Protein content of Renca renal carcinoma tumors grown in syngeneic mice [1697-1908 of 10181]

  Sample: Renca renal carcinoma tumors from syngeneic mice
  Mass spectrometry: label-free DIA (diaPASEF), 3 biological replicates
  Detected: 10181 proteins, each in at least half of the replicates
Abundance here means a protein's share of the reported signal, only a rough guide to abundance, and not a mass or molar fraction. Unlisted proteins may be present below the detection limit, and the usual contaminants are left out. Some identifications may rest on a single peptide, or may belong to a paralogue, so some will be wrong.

Small ribosomal subunit protein mS22 (Mrps22): 94 ppm; RNA-binding protein FXR2 (Fxr2): 94 ppm; Apolipoprotein E (Apoe): 94 ppm; Inorganic pyrophosphatase 2, mitochondrial (Ppa2): 94 ppm; NEDD8-activating enzyme E1 regulatory subunit (Nae1): 94 ppm; MICOS complex subunit Mic26 (Apoo): 94 ppm; Innate immunity activator protein (Inava): 94 ppm; Mitochondrial carnitine/acylcarnitine carrier protein (Slc25a20): 94 ppm; Endophilin-A2 (Sh3gl1): 94 ppm; Ubiquitin carboxyl-terminal hydrolase isozyme L5 (Uchl5): 94 ppm; Protein PBDC1 (Pbdc1): 94 ppm; Cytoplasmic dynein 1 light intermediate chain 1 (Dync1li1): 93 ppm; Mitochondrial import receptor subunit TOM40 homolog (Tomm40): 93 ppm; NADH dehydrogenase [ubiquinone] 1 alpha subcomplex subunit 12 (Ndufa12): 93 ppm; Guanine nucleotide-binding protein subunit alpha-11 (Gna11): 93 ppm; ATP-dependent RNA helicase DDX18 (Ddx18): 93 ppm; GPI-anchor transamidase component PIGT (Pigt): 93 ppm; Long-chain-fatty-acid--CoA ligase 5 (Acsl5): 93 ppm.
Pyruvate kinase PKLR (Pklr): 93 ppm; ADP-ribosylation factor-like protein 6-interacting protein 1 (Arl6ip1): 93 ppm; Glutamate--cysteine ligase regulatory subunit (Gclm): 93 ppm; Beta-hexosaminidase subunit alpha (Hexa): 92 ppm; Holocytochrome c-type synthase (Hccs): 92 ppm; Alpha-2-HS-glycoprotein (Ahsg): 92 ppm; Peptidyl-prolyl cis-trans isomerase FKBP5 (Fkbp5): 92 ppm; Guanine nucleotide-exchange factor SEC12 (Preb): 92 ppm; Meprin A subunit beta (Mep1b): 92 ppm; Protein MON2 homolog (Mon2): 92 ppm; Four and a half LIM domains protein 3 (Fhl3): 92 ppm; CCA tRNA nucleotidyltransferase 1, mitochondrial (Trnt1): 92 ppm; Bcl-2-associated transcription factor 1 (Bclaf1): 92 ppm; Kinesin light chain 4 (Klc4): 92 ppm; Sulfiredoxin-1 (Srxn1): 92 ppm; Structural maintenance of chromosomes protein 1A (Smc1a): 92 ppm; MOB-like protein phocein (Mob4): 92 ppm; Importin-9 (Ipo9): 92 ppm.
Eukaryotic peptide chain release factor GTP-binding subunit ERF3A (Gspt1): 92 ppm; Tyrosine-protein phosphatase non-receptor type 6 (Ptpn6): 91 ppm; Glycylpeptide N-tetradecanoyltransferase 1 (Nmt1): 91 ppm; Probable aminopeptidase NPEPL1 (Npepl1): 91 ppm; Rab11 family-interacting protein 5 (Rab11fip5): 91 ppm; RNA-binding protein 14 (Rbm14): 91 ppm; 5-oxoprolinase (Oplah): 91 ppm; Putative helicase MOV-10 (Mov10): 91 ppm; WD repeat and FYVE domain-containing protein 1 (Wdfy1): 91 ppm; Sulfide:quinone oxidoreductase, mitochondrial (Sqor): 91 ppm; Choline-phosphate cytidylyltransferase B (Pcyt1b): 91 ppm; Sorting nexin-1 (Snx1): 91 ppm; Uncharacterized protein KIAA2013 (Kiaa2013): 91 ppm; Ubiquitin carboxyl-terminal hydrolase 9X (Usp9x): 91 ppm; Hepatocyte growth factor-regulated tyrosine kinase substrate (Hgs): 91 ppm; Transforming growth factor-beta-induced protein ig-h3 (Tgfbi): 91 ppm; Splicing factor 3B subunit 6 (Sf3b6): 91 ppm; AP-1 complex subunit mu-1 (Ap1m1): 91 ppm.
Eukaryotic translation initiation factor 4 gamma 2 (Eif4g2): 91 ppm; Alpha-2-antiplasmin (Serpinf2): 90 ppm; Thimet oligopeptidase (Thop1): 90 ppm; Cyclin-dependent kinase 4 (Cdk4): 90 ppm; Serpin B10 (Serpinb10): 90 ppm; Apoptotic chromatin condensation inducer in the nucleus (Acin1): 90 ppm; Ergosterol biosynthetic protein 28 homolog (Erg28): 90 ppm; c-Myc-binding protein (Mycbp): 90 ppm; Dynamin-like GTPase OPA1, mitochondrial (Opa1): 90 ppm; Aminopeptidase N (Anpep): 90 ppm; Hippocalcin-like protein 1 (Hpcal1): 90 ppm; Developmentally-regulated GTP-binding protein 2 (Drg2): 90 ppm; Ras-related GTP-binding protein B (Rragb): 90 ppm; Luc7-like protein 3 (Luc7l3): 90 ppm; Flotillin-2 (Flot2): 90 ppm; 2-amino-3-ketobutyrate coenzyme A ligase, mitochondrial (Gcat): 90 ppm; V-type proton ATPase subunit D (Atp6v1d): 90 ppm; Fermitin family homolog 3 (Fermt3): 90 ppm.
Dynactin subunit 5 (Dctn5): 90 ppm; Acylglycerol kinase, mitochondrial (Agk): 90 ppm; H-2 class I histocompatibility antigen, L-D alpha chain (H2-L): 90 ppm; Trans-Golgi network integral membrane protein 1 (Tgoln1): 89 ppm; 7-dehydrocholesterol reductase (Dhcr7): 89 ppm; Elongation factor G, mitochondrial (Gfm1): 89 ppm; Large ribosomal subunit protein mL46 (Mrpl46): 89 ppm; Dolichyl-diphosphooligosaccharide--protein glycosyltransferase subunit MAGT1 (Magt1): 89 ppm; Glycogen synthase kinase-3 beta (Gsk3b): 89 ppm; Cell division cycle and apoptosis regulator protein 1 (Ccar1): 89 ppm; Emerin (Emd): 89 ppm; Lymphocyte-specific protein 1 (Lsp1): 89 ppm; Protein CREG1 (Creg1): 89 ppm; DNA topoisomerase 2-alpha (Top2a): 89 ppm; Progranulin (Grn): 89 ppm; Aminoacyl tRNA synthase complex-interacting multifunctional protein 1 (Aimp1): 89 ppm; Ribosomal RNA processing protein 1 homolog A (Rrp1): 89 ppm; Lumican (Lum): 89 ppm.
Acidic leucine-rich nuclear phosphoprotein 32 family member E (Anp32e): 89 ppm; Mannose-1-phosphate guanylyltransferase catalytic subunit beta (Gmppb): 88 ppm; Protein THEM6 (Them6): 88 ppm; U4/U6 small nuclear ribonucleoprotein Prp4 (Prpf4): 88 ppm; Hemoglobin subunit epsilon-Y2 (Hbb-y): 88 ppm; Ubiquitin-fold modifier 1 (Ufm1): 88 ppm; MLV-related proviral Env polyprotein (P10404): 88 ppm; Ras-related protein Rab-9A (Rab9a): 88 ppm; RNA transcription, translation and transport factor protein (RTRAF): 88 ppm; Mitochondrial import inner membrane translocase subunit Tim8 B (Timm8b): 88 ppm; C-Jun-amino-terminal kinase-interacting protein 4 (Spag9): 88 ppm; Peflin (Pef1): 88 ppm; Torsin-3A (Tor3a): 88 ppm; Large ribosomal subunit protein mL41 (Mrpl41): 88 ppm; Coatomer subunit gamma-2 (Copg2): 88 ppm; Ubiquilin-1 (Ubqln1): 87 ppm; Ubiquitin-like protein 4A (Ubl4a): 87 ppm; Guanine deaminase (Gda): 87 ppm.
Glutamine synthetase (Glul): 87 ppm; Polypeptide N-acetylgalactosaminyltransferase 11 (Galnt11): 87 ppm; GPI inositol-deacylase (Pgap1): 87 ppm; Transcription factor IIIB 50 kDa subunit (Brf2): 87 ppm; Kinesin-like protein KIF3B (Kif3b): 87 ppm; Splicing factor 3B subunit 5 (Sf3b5): 87 ppm; GDP-mannose 4,6 dehydratase (Gmds): 87 ppm; Piwi-like protein 4 (Piwil4): 87 ppm; Heparan-alpha-glucosaminide N-acetyltransferase (Hgsnat): 87 ppm; Inosine-5'-monophosphate dehydrogenase 2 (Impdh2): 87 ppm; Guanine nucleotide-binding protein G(I)/G(S)/G(O) subunit gamma-4 (Gng4): 87 ppm, seen in 2 of 3; Tumor protein D54 (Tpd52l2): 87 ppm; NADH dehydrogenase [ubiquinone] iron-sulfur protein 6, mitochondrial (Ndufs6): 87 ppm; Talin-2 (Tln2): 87 ppm; Transcriptional activator protein Pur-alpha (Pura): 87 ppm; Lysosomal acid glucosylceramidase (Gba1): 87 ppm; Heterochromatin protein 1-binding protein 3 (Hp1bp3): 87 ppm; Alpha-1,6-mannosyl-glycoprotein 2-beta-N-acetylglucosaminyltransferase (Mgat2): 87 ppm.
Target of Myb1 membrane trafficking protein (Tom1): 87 ppm; Polypeptide N-acetylgalactosaminyltransferase 1 (Galnt1): 87 ppm; Cytochrome c oxidase subunit 3 (mt-Co3): 87 ppm; von Willebrand factor A domain-containing protein 8 (Vwa8): 87 ppm; Small nuclear ribonucleoprotein F (Snrpf): 87 ppm; Eukaryotic translation initiation factor 1A, X-chromosomal (Eif1ax): 86 ppm; Large ribosomal subunit protein mL38 (Mrpl38): 86 ppm; Protein YIPF5 (Yipf5): 86 ppm; Aldose reductase-related protein 2 (Akr1b8): 86 ppm; Band 4.1-like protein 2 (Epb41l2): 86 ppm; Ras-related protein Rab-4B (Rab4b): 86 ppm; NIF3-like protein 1 (Nif3l1): 86 ppm; mRNA turnover protein 4 homolog (Mrto4): 86 ppm; Mitochondrial carrier homolog 1 (Mtch1): 86 ppm; High affinity immunoglobulin gamma Fc receptor I (Fcgr1): 86 ppm; General vesicular transport factor p115 (Uso1): 86 ppm; Translocon-associated protein subunit gamma (Ssr3): 86 ppm; Neuroplastin (Nptn): 86 ppm.
Gamma-adducin (Add3): 86 ppm; Large neutral amino acids transporter small subunit 1 (Slc7a5): 86 ppm; eIF5-mimic protein 1 (Bzw2): 85 ppm; Ribosomal protein S6 kinase alpha-3 (Rps6ka3): 85 ppm; Iron-sulfur clusters transporter ABCB7, mitochondrial (Abcb7): 85 ppm; Protein mago nashi homolog (Magoh/Magohb): 85 ppm; Nuclear pore complex protein Nup50 (Nup50): 85 ppm; Long-chain-fatty-acid--CoA ligase 4 (Acsl4): 85 ppm; Platelet glycoprotein 4 (Cd36): 85 ppm; Eukaryotic peptide chain release factor GTP-binding subunit ERF3B (Gspt2): 85 ppm; Uridine 5'-monophosphate synthase (Umps): 85 ppm; Ras-related protein Ral-A (Rala): 85 ppm; Lysosome membrane protein 2 (Scarb2): 85 ppm; Histone acetyltransferase type B catalytic subunit (Hat1): 85 ppm; E3 ubiquitin/ISG15 ligase TRIM25 (Trim25): 85 ppm; NudC domain-containing protein 2 (Nudcd2): 85 ppm; Lipid droplet-associated hydrolase (Ldah): 85 ppm; Golgi membrane protein 1 (Golm1): 85 ppm.
Ras-related protein R-Ras (Rras): 85 ppm; 3-oxoacyl-[acyl-carrier-protein] reductase (Cbr4): 85 ppm; Isoamyl acetate-hydrolyzing esterase 1 homolog (Iah1): 85 ppm; TIP41-like protein (Tiprl): 84 ppm; Endoplasmic reticulum-Golgi intermediate compartment protein 3 (Ergic3): 84 ppm; DDB1- and CUL4-associated factor 8 (Dcaf8): 84 ppm; von Hippel-Lindau disease tumor suppressor (Vhl): 84 ppm; Dolichyl-diphosphooligosaccharide--protein glycosyltransferase subunit TMEM258 (Tmem258): 84 ppm; Ganglioside GM2 activator (Gm2a): 84 ppm; 5'(3')-deoxyribonucleotidase, cytosolic type (Nt5c): 84 ppm; Rab GDP dissociation inhibitor alpha (Gdi1): 84 ppm; Eukaryotic translation initiation factor 4B (Eif4b): 84 ppm; Cell surface glycoprotein MUC18 (Mcam): 84 ppm; DnaJ homolog subfamily C member 8 (Dnajc8): 84 ppm; Procollagen-lysine,2-oxoglutarate 5-dioxygenase 1 (Plod1): 84 ppm; Glutathione S-transferase Mu 5 (Gstm5): 84 ppm; Syntaxin-12 (Stx12): 84 ppm; Tubulin-specific chaperone A (Tbca): 84 ppm.
Tetratricopeptide repeat protein 4 (Ttc4): 83 ppm; Histidine-rich glycoprotein (Hrg): 83 ppm; Plexin-B2 (Plxnb2): 83 ppm; Protein strawberry notch homolog 1 (Sbno1): 83 ppm; Active breakpoint cluster region-related protein (Abr): 83 ppm; Glutathione S-transferase LANCL1 (Lancl1): 83 ppm; BRO1 domain-containing protein BROX (Brox): 83 ppm; Large neutral amino acids transporter small subunit 4 (Slc43a2): 83 ppm; Retinoic acid-induced protein 3 (Gprc5a): 83 ppm; Signal recognition particle receptor subunit alpha (Srpra): 83 ppm; Protein sel-1 homolog 1 (Sel1l): 83 ppm; Thioredoxin reductase 2, mitochondrial (Txnrd2): 83 ppm; Calcium/calmodulin-dependent protein kinase type 1 (Camk1): 83 ppm; Alpha-mannosidase 2x (Man2a2): 82 ppm; Programmed cell death protein 10 (Pdcd10): 82 ppm; H/ACA ribonucleoprotein complex subunit 1 (Gar1): 82 ppm; Uridine diphosphate glucose pyrophosphatase NUDT14 (Nudt14): 82 ppm; Isocitrate dehydrogenase [NAD] subunit gamma 1, mitochondrial (Idh3g): 82 ppm.
Phosphatidylserine lipase ABHD16A (Abhd16a): 82 ppm; Kelch-like protein 22 (Klhl22): 82 ppm; Replication factor C subunit 4 (Rfc4): 82 ppm; Protein canopy homolog 4 (Cnpy4): 82 ppm; Peptidyl-prolyl cis-trans isomerase-like 1 (Ppil1): 82 ppm; Chitinase-like protein 3 (Chil3): 82 ppm; PDZ and LIM domain protein 7 (Pdlim7): 82 ppm; S-methyl-5'-thioadenosine phosphorylase (Mtap): 82 ppm; Transmembrane protein 87A (Tmem87a): 82 ppm; Proteasome subunit beta type-10 (Psmb10): 82 ppm; GPI-anchor transamidase component GPAA1 (Gpaa1): 82 ppm; ATP synthase F(0) complex subunit k, mitochondrial (Atp5mk): 82 ppm; Crk-like protein (Crkl): 82 ppm; Disintegrin and metalloproteinase domain-containing protein 9 (Adam9): 82 ppm.